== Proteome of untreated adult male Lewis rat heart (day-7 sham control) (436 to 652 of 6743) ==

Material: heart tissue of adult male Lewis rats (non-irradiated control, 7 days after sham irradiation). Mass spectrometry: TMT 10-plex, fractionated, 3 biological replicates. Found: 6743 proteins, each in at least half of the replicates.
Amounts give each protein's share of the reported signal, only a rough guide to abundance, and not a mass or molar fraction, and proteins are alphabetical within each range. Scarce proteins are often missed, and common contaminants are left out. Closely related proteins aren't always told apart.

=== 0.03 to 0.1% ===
- Acsf3 [D3ZUX7]
- Adssl1 [M0R629]
- Ak3 [Q6P2A5]
- Akap9 [A0A0G2K548]
- Aldh7a1 [Q64057]
- Ap2a1 [D3ZUY8]
- Ap2b1 [P62944]
- Apoe [Q6PAH0]
- Atic [O35567]
- Auh [F1LU71]
- Bcap31 [Q6AY58]
- Cand2 [D4AAI5]
- Cat [P04762]
- Cavin4 [B1PRL5]
- Cct6a [Q3MHS9]
- Cfh [Q91YB6]
- Cfl2 [M0RC65]
- Col14a1 [D3ZZT9]
- Col6a6 [D3ZL10]
- Copa [G3V6T1]
- Coq5 [Q4G064]
- Coq7 [Q63619]
- Coq9 [Q68FT1]
- Cp [A0A0G2K9I6]
- Ctnnb1 [Q9WU82]
- Cyb5r3 [P20070]
- Dag1 [F1M8K0]
- Dctn1 [D4A8U7]
- Ddx5 [Q6AYI1]
- Dhrs4 [Q8VID1]
- Dnaja3 [A0A0G2K5E4]
- Dpp4 [A0A0G2JTX5]
- Dpysl2 [P47942]
- Eef1a1 [P62630]
- Eef1g [Q68FR6]
- Eif4a2 [Q5RKI1]
- Eml1 [Q4V8C3]
- Epb41l2 [D3ZM69]
- Fhl1 [Q6P792]
- Flot2 [Q9Z2S9]
- Fyco1 [D3Z9D2]
- Gnai2 [Q45QN0]
- Golga4 [A0A0G2JUE4]
- Golgb1 [A0A0G2JWG6]
- H1-0 [P43278]
- H1-4 [P15865]
- Hhatl [D4A9P9]
- Hibadh [P29266]
- Hibch [Q5XIE6]
- Hsp90aa1 [P82995]
- Hspa1a [P0DMW0]
- Hspb1 [P42930]
- Hspb8 [Q9EPX0]
- Iars [F1LS86]
- Igf2r [G3V824]
- Ilk [Q99J82]
- Itga7 [Q63258]
- L2hgdh [D3ZVS2]
- Limch1 [F1M392]
- LOC100911576 [A0A0G2K7B3]
- LOC108348074 [F1LPD0]
- Matr3 [A0A0G2JSR7]
- Mlycd [Q920F5]
- Mtx2 [Q5U1Z9]
- Mug1 [Q03626]
- Mylk3 [E9PT87]
- Myo18a [A0A0G2JY08]
- Myzap [Q5EB94]
- Naa15 [D3ZD89]
- Ndufb4 [F1LPG5]
- Ndufs5 [B5DEL8]
- Numa1 [F7FF45]
- O55211, Ribosomal protein S2
- Obsl1 [D3ZZ80]
- P97851, Titin protein homolog
- Pacsin2 [Q6IRI3]
- Parp1 [P27008]
- Pbxip1 [A2VD12]
- Pdcd6ip [A0A140TAA4]
- Pdlim1 [P52944]
- Pdpr [D3ZXA6]
- Pitrm1 [A0A0G2K6D5]
- Pln [P61016]
- Pnpt1 [G3V6G7]
- Ppa2 [D4A830]
- Ppib [P24368]
- Ppif [P29117]
- Prdx2 [A0A0G2JSH9]
- Prdx3 [G3V7I0]
- Prdx5 [Q9R063]
- Prpf8 [G3V6H2]
- Psmc3 [Q6P6U2]
- Psmd2 [Q4FZT9]
- Ptges2 [D4AE56]
- Ranbp2 [M0R3M4]
- Reep5 [B2RZ37]
- Rmdn1 [Q4G069]
- Rpl7 [B0K031]
- Rps19l2 [A0A0H2UI38]
- Rps4x [X1WI37]
- Rps9 [P29314]
- Rtn4 [Q9JK11]
- Rtn4ip1 [B2GUZ6]
- Scp2 [P11915]
- Sgcd [F1LYS7]
- Slc25a31 [D3ZB81]
- Snd1 [Q66X93]
- Snrnp200 [F1LNJ2]
- Snta1 [B5DFL0]
- Synm [G3V9G5]
- Tcp1 [P28480]
- Txnrd2 [Q9Z0J5]
- Uqcr10 [B2RYX1]
- Usp24 [F1LSM0]
- Vapb [Q9Z269]
- Vps13c [D4A4K4]
- Xirp1 [D4ABA9]
- Ywhah [P68511]
- Ywhaz [A0A0G2JV65]

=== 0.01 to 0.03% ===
- Abca8a [D3ZCF8]
- Abcb8 [Q5RKI8]
- Actr3 [A0A0G2K1C0]
- Agk [D3Z9L0]
- Akap2 [F1LPQ9]
- Akr1c15 [D3ZF77]
- Apoa4 [P02651]
- Atad1 [Q505J9]
- Atp5f1d [G3V7Y3]
- Atp5if1 [Q03344]
- Atp5mg [Q6PDU7]
- ATP8 [Q5UAJ5]
- C9 [Q62930]
- Cand1 [P97536]
- Capza2 [Q3T1K5]
- Clybl [Q5I0K3]
- Col4a2 [F1M6Q3]
- Cox7a2l [B2RYT5]
- Cpt1a [P32198]
- Dars1 [P15178]
- Dtna [D4A772]
- Eef1d [Q68FR9]
- Eif3c [B5DFC8]
- Eif5a [Q3T1J1]
- Enpep [P50123]
- Flot1 [Q9Z1E1]
- Gcn1l1 [F1LRI5]
- Gpc1 [Q6P7Q2]
- Gpx1 [P04041]
- Grpel1 [P97576]
- Hccs [D3ZL85]
- Hnrnpa3 [Q6URK4]
- Hsd17b4 [P97852]
- Hspa12b [D3ZVM5]
- Hyou1 [Q6P136]
- Itih4 [Q5EBC0]
- Kars1 [Q5XIM7]
- Klhl41 [Q9ER30]
- Kpnb1 [F2Z3Q8]
- Lman1 [A0A0G2JXC1]
- Lmod2 [A1A5Q0]
- LOC100363782 [G3V6H0]
- LOC134480898 [A0A0G2K7M1]
- Lrp1 [G3V928]
- Macrod1 [Q8K4G6]
- Map1b [P15205]
- Mcpt1 [P09650]
- Mia3 [A0A0G2JVM2]
- Mthfd1 [G3V6S5]
- Mypn [D4A7X7]
- Ndufb11 [D4A7L4]
- Ociad1 [Q5XIG4]
- Ogn [D3ZVB7]
- Ola1 [A0JPJ7]
- Pebp1 [P31044]
- Pfn1 [P62963]
- Plcb4 [D4A8C5]
- Pmpca [P20069]
- Por [P00388]
- Prkaca [A1L1M0]
- Prkar2a [P12368]
- Psma7 [A0A0G2K0W9]
- Psmc1 [P62193]
- Psmd1 [G3V8B6]
- Psmd13 [B0BN93]
- Psmd3 [Q5U2S7]
- Psme1 [Q6P9V7]
- Pyroxd2 [Q68FT3]
- Qars1 [Q66H61]
- Rab10 [Q5RKJ9]
- Rack1 [P63245]
- Rars1 [P40329]
- Rbmx [Q4V898]
- RGD1564606 [F1LT35]
- Rpl10a [P62907]
- Rpl13a [Q5RK10]
- Rps10 [P63326]
- Rps16 [Q5XFV9]
- Rps6 [P62755]
- RT1.A1(0) [P79599]
- Rtcb [Q6AYT3]
- Sacs [D4A1D3]
- Sdhc [Q641Z9]
- Sec31a [Q9Z2Q1]
- Sfpq [Q4KM71]
- Sgca [D3ZDQ9]
- Sgcb [D4A5E5]
- Slc8a1 [Q01728]
- Smc1a [F1LSS1]
- St13 [P50503]
- Syne1 [Q8VHJ9]
- Tacc2 [A0A0G2K598]
- Tmem65 [F1LQZ0]
- Tomm40 [G3V8F5]
- Top2b [Q14TE9]
- Tpm2 [P58775]
- Vwa8 [A0A0G2K3W1]
- Xdh [F1LQS6]